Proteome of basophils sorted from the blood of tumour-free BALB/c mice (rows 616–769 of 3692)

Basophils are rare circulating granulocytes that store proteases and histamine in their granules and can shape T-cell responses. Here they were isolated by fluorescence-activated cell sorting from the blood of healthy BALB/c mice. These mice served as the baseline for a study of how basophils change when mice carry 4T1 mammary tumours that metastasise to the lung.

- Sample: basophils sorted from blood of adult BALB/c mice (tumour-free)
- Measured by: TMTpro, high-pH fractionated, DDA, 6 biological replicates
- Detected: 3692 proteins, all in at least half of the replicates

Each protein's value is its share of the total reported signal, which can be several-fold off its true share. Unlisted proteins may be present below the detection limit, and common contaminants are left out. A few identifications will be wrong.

{"rank": 616, "symbol": "Rps5", "name": "Small ribosomal subunit protein uS7", "amount (%)": 0.028}
{"rank": 617, "symbol": "Luc7l2", "name": "Putative RNA-binding protein Luc7-like 2", "amount (%)": 0.028}
{"rank": 618, "symbol": "Rpl29", "name": "Large ribosomal subunit protein eL29", "amount (%)": 0.028}
{"rank": 619, "symbol": "Safb", "name": "Scaffold attachment factor B", "amount (%)": 0.028}
{"rank": 620, "symbol": "Ptpa", "name": "Serine/threonine-protein phosphatase 2A activator", "amount (%)": 0.028}
{"rank": 621, "symbol": "Tpp2", "name": "Tripeptidyl-peptidase 2", "amount (%)": 0.028}
{"rank": 622, "symbol": "Vrk1", "name": "Serine/threonine-protein kinase VRK1", "amount (%)": 0.028}
{"rank": 623, "symbol": "Rpsa", "name": "Small ribosomal subunit protein uS2", "amount (%)": 0.028}
{"rank": 624, "symbol": "Itpr3", "name": "Inositol 1,4,5-trisphosphate-gated calcium channel ITPR3", "amount (%)": 0.028}
{"rank": 625, "symbol": "Bzw1", "name": "Basic leucine zipper and W2 domains 1", "amount (%)": 0.028}
{"rank": 626, "symbol": "Pura", "name": "Transcriptional activator protein Pur-alpha", "amount (%)": 0.028}
{"rank": 627, "symbol": "Sqor", "name": "Sulfide:quinone oxidoreductase, mitochondrial", "amount (%)": 0.028}
{"rank": 628, "symbol": "Psme2", "name": "Proteasome activator complex subunit 2", "amount (%)": 0.028}
{"rank": 629, "symbol": "Rpl30", "name": "Large ribosomal subunit protein eL30", "amount (%)": 0.027}
{"rank": 630, "symbol": "Ftl1", "name": "Ferritin light chain 1", "amount (%)": 0.027}
{"rank": 631, "symbol": "Ilk", "name": "Scaffold protein ILK", "amount (%)": 0.027}
{"rank": 632, "symbol": "Rpl9", "name": "Large ribosomal subunit protein uL6", "amount (%)": 0.027}
{"rank": 633, "symbol": "Mybbp1a", "name": "Myb-binding protein 1A", "amount (%)": 0.027}
{"rank": 634, "symbol": "Txn", "name": "Thioredoxin", "amount (%)": 0.027}
{"rank": 635, "symbol": "Xpo1", "name": "Exportin-1", "amount (%)": 0.027}
{"rank": 636, "symbol": "Nt5c3a", "name": "Cytosolic 5'-nucleotidase 3A", "amount (%)": 0.027}
{"rank": 637, "symbol": "Stom", "name": "Stomatin", "amount (%)": 0.027}
{"rank": 638, "symbol": "Taf15", "name": "TAF15 RNA polymerase II, TATA box binding protein (TBP)-associated factor", "amount (%)": 0.027}
{"rank": 639, "symbol": "Ech1", "name": "Delta(3,5)-Delta(2,4)-dienoyl-CoA isomerase, mitochondrial", "amount (%)": 0.027}
{"rank": 640, "symbol": "Actr1a", "name": "Alpha-centractin", "amount (%)": 0.027}
{"rank": 641, "symbol": "Eif3c", "name": "Eukaryotic translation initiation factor 3 subunit C", "amount (%)": 0.027}
{"rank": 642, "symbol": "Stk4", "name": "Serine/threonine-protein kinase 4", "amount (%)": 0.027}
{"rank": 643, "symbol": "Serpina3k", "name": "Serine protease inhibitor A3K", "amount (%)": 0.027}
{"rank": 644, "symbol": "Ywhab", "name": "14-3-3 protein beta/alpha", "amount (%)": 0.027}
{"rank": 645, "symbol": "Lnpep", "name": "Leucyl-cystinyl aminopeptidase", "amount (%)": 0.027}
{"rank": 646, "symbol": "Sap18b", "name": "Histone deacetylase complex subunit SAP18", "amount (%)": 0.027}
{"rank": 647, "symbol": "Rtn3", "name": "Reticulon-3", "amount (%)": 0.027}
{"rank": 648, "symbol": "Cox7c", "name": "Cytochrome c oxidase subunit 7C, mitochondrial", "amount (%)": 0.027}
{"rank": 649, "symbol": "Ruvbl2", "name": "RuvB-like 2", "amount (%)": 0.027}
{"rank": 650, "symbol": "Mcm2", "name": "DNA replication licensing factor MCM2", "amount (%)": 0.027}
{"rank": 651, "symbol": "Ube2i", "name": "SUMO-conjugating enzyme UBC9", "amount (%)": 0.027}
{"rank": 652, "symbol": "Dynll1", "name": "Dynein light chain 1, cytoplasmic", "amount (%)": 0.027}
{"rank": 653, "symbol": "Oxr1", "name": "Oxidation resistance protein 1", "amount (%)": 0.026}
{"rank": 654, "symbol": "Adgrg3", "name": "Adhesion G protein-coupled receptor G3", "amount (%)": 0.026}
{"rank": 655, "symbol": "Rbm3", "name": "RNA-binding protein 3", "amount (%)": 0.026}
{"rank": 656, "symbol": "Eftud2", "name": "116 kDa U5 small nuclear ribonucleoprotein component", "amount (%)": 0.026}
{"rank": 657, "symbol": "Rpl15", "name": "Large ribosomal subunit protein eL15", "amount (%)": 0.026}
{"rank": 658, "symbol": "Tuba4a", "name": "Tubulin alpha chain", "amount (%)": 0.026}
{"rank": 659, "symbol": "Supt16", "name": "FACT complex subunit", "amount (%)": 0.026}
{"rank": 660, "symbol": "Septin11", "name": "Septin", "amount (%)": 0.026}
{"rank": 661, "symbol": "Mvp", "name": "Major vault protein", "amount (%)": 0.026}
{"rank": 662, "symbol": "Pepd", "name": "Xaa-Pro dipeptidase", "amount (%)": 0.026}
{"rank": 663, "symbol": "Dctn1", "name": "Dynactin subunit 1", "amount (%)": 0.026}
{"rank": 664, "symbol": "Tgm2", "name": "Protein-glutamine gamma-glutamyltransferase 2", "amount (%)": 0.026}
{"rank": 665, "symbol": "Txnl1", "name": "Thioredoxin-like protein 1", "amount (%)": 0.026}
{"rank": 666, "symbol": "Npl", "name": "N-acetylneuraminate lyase", "amount (%)": 0.026}
{"rank": 667, "symbol": "H2az1", "name": "Histone H2A.Z", "amount (%)": 0.026}
{"rank": 668, "symbol": "Suclg1", "name": "Succinate--CoA ligase [ADP/GDP-forming] subunit alpha, mitochondrial", "amount (%)": 0.026}
{"rank": 669, "symbol": "Arhgap4", "name": "Rho GTPase activating protein 4", "amount (%)": 0.026}
{"rank": 670, "symbol": "Dhrs1", "name": "Dehydrogenase/reductase SDR family member 1", "amount (%)": 0.026}
{"rank": 671, "symbol": "Npc2", "name": "NPC intracellular cholesterol transporter 2", "amount (%)": 0.026}
{"rank": 672, "symbol": "Pnn", "name": "Pinin", "amount (%)": 0.026}
{"rank": 673, "symbol": "Itga2", "name": "Integrin alpha-2", "amount (%)": 0.026}
{"rank": 674, "symbol": "Rars1", "name": "Arginine--tRNA ligase, cytoplasmic", "amount (%)": 0.026}
{"rank": 675, "symbol": "Fn1", "name": "Fibronectin", "amount (%)": 0.026}
{"rank": 676, "symbol": "Rps25", "name": "Small ribosomal subunit protein eS25", "amount (%)": 0.026}
{"rank": 677, "symbol": "Acaa2", "name": "3-ketoacyl-CoA thiolase, mitochondrial", "amount (%)": 0.026}
{"rank": 678, "symbol": "Eif4b", "name": "Eukaryotic translation initiation factor 4B", "amount (%)": 0.026}
{"rank": 679, "symbol": "Rpl14", "name": "Large ribosomal subunit protein eL14", "amount (%)": 0.026}
{"rank": 680, "symbol": "Plin3", "name": "Perilipin-3", "amount (%)": 0.025}
{"rank": 681, "symbol": "Ruvbl1", "name": "RuvB-like 1", "amount (%)": 0.025}
{"rank": 682, "symbol": "Dpysl2", "name": "Dihydropyrimidinase-related protein 2", "amount (%)": 0.025}
{"rank": 683, "symbol": "Cd44", "name": "CD44 antigen", "amount (%)": 0.025}
{"rank": 684, "symbol": "Gapdh", "name": "Glyceraldehyde-3-phosphate dehydrogenase", "amount (%)": 0.025}
{"rank": 685, "symbol": "Vat1", "name": "Synaptic vesicle membrane protein VAT-1 homolog", "amount (%)": 0.025}
{"rank": 686, "symbol": "Fbl", "name": "rRNA 2'-O-methyltransferase fibrillarin", "amount (%)": 0.025}
{"rank": 687, "symbol": "Elavl1", "name": "ELAV-like protein 1", "amount (%)": 0.025}
{"rank": 688, "symbol": "Atp5po", "name": "ATP synthase peripheral stalk subunit OSCP, mitochondrial", "amount (%)": 0.025}
{"rank": 689, "symbol": "Nasp", "name": "Nuclear autoantigenic sperm protein", "amount (%)": 0.025}
{"rank": 690, "symbol": "Cse1l", "name": "Exportin-2", "amount (%)": 0.025}
{"rank": 691, "symbol": "Chmp4b", "name": "Charged multivesicular body protein 4b", "amount (%)": 0.025}
{"rank": 692, "symbol": "Nop56", "name": "Nucleolar protein 56", "amount (%)": 0.025}
{"rank": 693, "symbol": "Akr1a1", "name": "Aldo-keto reductase family 1 member A1", "amount (%)": 0.025}
{"rank": 694, "symbol": "Eif4g1", "name": "Eukaryotic translation initiation factor 4 gamma 1", "amount (%)": 0.025}
{"rank": 695, "symbol": "Ywhaq", "name": "14-3-3 protein theta", "amount (%)": 0.025}
{"rank": 696, "symbol": "Pdha1", "name": "Pyruvate dehydrogenase E1 component subunit alpha, somatic form, mitochondrial", "amount (%)": 0.025}
{"rank": 697, "symbol": "Suclg2", "name": "Succinate--CoA ligase [GDP-forming] subunit beta, mitochondrial", "amount (%)": 0.025}
{"rank": 698, "symbol": "Mapkapk3", "name": "MAP kinase-activated protein kinase 3", "amount (%)": 0.025}
{"rank": 699, "symbol": "Snrpa1", "name": "U2 small nuclear ribonucleoprotein A'", "amount (%)": 0.025}
{"rank": 700, "symbol": "Arid4a", "name": "AT-rich interactive domain-containing protein 4A", "amount (%)": 0.025}
{"rank": 701, "symbol": "Rpl32", "name": "Large ribosomal subunit protein eL32", "amount (%)": 0.025}
{"rank": 702, "symbol": "Rbm14", "name": "RNA-binding protein 14", "amount (%)": 0.025}
{"rank": 703, "symbol": "Syk", "name": "Tyrosine-protein kinase SYK", "amount (%)": 0.025}
{"rank": 704, "symbol": "Cox4i1", "name": "Cytochrome c oxidase subunit 4 isoform 1, mitochondrial", "amount (%)": 0.025}
{"rank": 705, "symbol": "Gspt1", "name": "Eukaryotic peptide chain release factor GTP-binding subunit ERF3A", "amount (%)": 0.025}
{"rank": 706, "symbol": "Arpc3", "name": "Actin-related protein 2/3 complex subunit 3", "amount (%)": 0.025}
{"rank": 707, "symbol": "Esd", "name": "S-formylglutathione hydrolase", "amount (%)": 0.025}
{"rank": 708, "symbol": "Ppm1g", "name": "Protein phosphatase 1G", "amount (%)": 0.024}
{"rank": 709, "symbol": "Mapk1", "name": "Mitogen-activated protein kinase 1", "amount (%)": 0.024}
{"rank": 710, "symbol": "Mcm4", "name": "DNA replication licensing factor MCM4", "amount (%)": 0.024}
{"rank": 711, "symbol": "Arhgef2", "name": "Rho guanine nucleotide exchange factor 2", "amount (%)": 0.024}
{"rank": 712, "symbol": "Psma5", "name": "Proteasome subunit alpha type-5", "amount (%)": 0.024}
{"rank": 713, "symbol": "Ppp3ca", "name": "Protein phosphatase 3 catalytic subunit alpha", "amount (%)": 0.024}
{"rank": 714, "symbol": "Fkbp3", "name": "Peptidyl-prolyl cis-trans isomerase FKBP3", "amount (%)": 0.024}
{"rank": 715, "symbol": "Arglu1", "name": "Arginine and glutamate-rich protein 1", "amount (%)": 0.024}
{"rank": 716, "symbol": "Tomm70", "name": "Mitochondrial import receptor subunit TOM70", "amount (%)": 0.024}
{"rank": 717, "symbol": "Rpl27a", "name": "Large ribosomal subunit protein uL15", "amount (%)": 0.024}
{"rank": 718, "symbol": "Phgdh", "name": "D-3-phosphoglycerate dehydrogenase", "amount (%)": 0.024}
{"rank": 719, "symbol": "Ilf3", "name": "Interleukin enhancer-binding factor 3", "amount (%)": 0.024}
{"rank": 720, "symbol": "Cdc37", "name": "Hsp90 co-chaperone Cdc37", "amount (%)": 0.024}
{"rank": 721, "symbol": "Cbx5", "name": "Chromobox protein homolog 5", "amount (%)": 0.024}
{"rank": 722, "symbol": "Aprt", "name": "Adenine phosphoribosyltransferase", "amount (%)": 0.024}
{"rank": 723, "symbol": "Cyfip2", "name": "Cytoplasmic FMR1-interacting protein 2", "amount (%)": 0.024}
{"rank": 724, "symbol": "Dnaja2", "name": "DnaJ homolog subfamily A member 2", "amount (%)": 0.024}
{"rank": 725, "symbol": "Manf", "name": "Mesencephalic astrocyte-derived neurotrophic factor", "amount (%)": 0.024}
{"rank": 726, "symbol": "Bsg", "name": "Basigin", "amount (%)": 0.024}
{"rank": 727, "symbol": "Srp68", "name": "Signal recognition particle subunit SRP68", "amount (%)": 0.024}
{"rank": 728, "symbol": "Tmed10", "name": "Transmembrane emp24 domain-containing protein 10", "amount (%)": 0.024}
{"rank": 729, "symbol": "Psmc2", "name": "26S proteasome regulatory subunit 7", "amount (%)": 0.024}
{"rank": 730, "symbol": "Dnajc8", "name": "DnaJ homolog subfamily C member 8", "amount (%)": 0.024}
{"rank": 731, "symbol": "Dars1", "name": "Aspartate--tRNA ligase, cytoplasmic", "amount (%)": 0.024}
{"rank": 732, "symbol": "Prdx3", "name": "Thioredoxin-dependent peroxide reductase, mitochondrial", "amount (%)": 0.024}
{"rank": 733, "symbol": "Itgam", "name": "Integrin alpha M", "amount (%)": 0.024}
{"rank": 734, "symbol": "Nucb1", "name": "Nucleobindin-1", "amount (%)": 0.023}
{"rank": 735, "symbol": "Arhgap25", "name": "Rho GTPase-activating protein 25", "amount (%)": 0.023}
{"rank": 736, "symbol": "Csf1", "name": "Macrophage colony-stimulating factor 1", "amount (%)": 0.023}
{"rank": 737, "symbol": "Ndufa2", "name": "NADH dehydrogenase [ubiquinone] 1 alpha subcomplex subunit 2", "amount (%)": 0.023}
{"rank": 738, "symbol": "Sars1", "name": "Serine--tRNA ligase, cytoplasmic", "amount (%)": 0.023}
{"rank": 739, "symbol": "Nsfl1c", "name": "NSFL1 cofactor p47", "amount (%)": 0.023}
{"rank": 740, "symbol": "Eif2s1", "name": "Eukaryotic translation initiation factor 2 subunit 1", "amount (%)": 0.023}
{"rank": 741, "symbol": "Ddx21", "name": "Nucleolar RNA helicase 2", "amount (%)": 0.023}
{"rank": 742, "symbol": "Rdx", "name": "Radixin", "amount (%)": 0.023}
{"rank": 743, "symbol": "Itga2b", "name": "Integrin alpha-IIb", "amount (%)": 0.023}
{"rank": 744, "symbol": "Arf5", "name": "ADP-ribosylation factor 5", "amount (%)": 0.023}
{"rank": 745, "symbol": "Baz1b", "name": "Tyrosine-protein kinase BAZ1B", "amount (%)": 0.023}
{"rank": 746, "symbol": "Rad21", "name": "Double-strand-break repair protein rad21 homolog", "amount (%)": 0.023}
{"rank": 747, "symbol": "Kars1", "name": "Lysine--tRNA ligase", "amount (%)": 0.023}
{"rank": 748, "symbol": "Rcsd1", "name": "CapZ-interacting protein", "amount (%)": 0.023}
{"rank": 749, "symbol": "Ppbp", "name": "Chemokine subfamily B Cys-X-Cys", "amount (%)": 0.023}
{"rank": 750, "symbol": "Sh3bgrl", "name": "Adapter Sh3bgrl", "amount (%)": 0.023}
{"rank": 751, "symbol": "Ankrd44", "name": "Serine/threonine-protein phosphatase 6 regulatory ankyrin repeat subunit B", "amount (%)": 0.023}
{"rank": 752, "symbol": "Fam107b", "name": "Family with sequence similarity 107, member B", "amount (%)": 0.023}
{"rank": 753, "symbol": "Elob", "name": "Elongin-B", "amount (%)": 0.023}
{"rank": 754, "symbol": "Pf4", "name": "Platelet factor 4", "amount (%)": 0.023}
{"rank": 755, "symbol": "Atp5f1e", "name": "ATP synthase F(1) complex subunit epsilon, mitochondrial", "amount (%)": 0.023}
{"rank": 756, "symbol": "Akap13", "name": "A-kinase anchor protein 13", "amount (%)": 0.023}
{"rank": 757, "symbol": "Psmb7", "name": "Proteasome subunit beta type-7", "amount (%)": 0.023}
{"rank": 758, "symbol": "Ddx1", "name": "ATP-dependent RNA helicase DDX1", "amount (%)": 0.023}
{"rank": 759, "symbol": "St13", "name": "Hsc70-interacting protein", "amount (%)": 0.023}
{"rank": 760, "symbol": "Rbm25", "name": "RNA-binding protein 25", "amount (%)": 0.023}
{"rank": 761, "symbol": "Apbb1ip", "name": "Amyloid beta A4 precursor protein-binding family B member 1-interacting protein", "amount (%)": 0.023}
{"rank": 762, "symbol": "Fcer1g", "name": "High affinity immunoglobulin epsilon receptor subunit gamma", "amount (%)": 0.023}
{"rank": 763, "symbol": "Erp44", "name": "Endoplasmic reticulum resident protein 44", "amount (%)": 0.023}
{"rank": 764, "symbol": "Apeh", "name": "Acylamino-acid-releasing enzyme", "amount (%)": 0.022}
{"rank": 765, "symbol": "Rpl36a", "name": "Large ribosomal subunit protein eL42", "amount (%)": 0.022}
{"rank": 766, "symbol": "Stk10", "name": "Serine/threonine-protein kinase 10", "amount (%)": 0.022}
{"rank": 767, "symbol": "Nbeal2", "name": "Neurobeachin-like protein 2", "amount (%)": 0.022}
{"rank": 768, "symbol": "Dnajb11", "name": "DnaJ homolog subfamily B member 11", "amount (%)": 0.022}
{"rank": 769, "symbol": "Tor1aip1", "name": "Torsin-1A-interacting protein 1", "amount (%)": 0.022}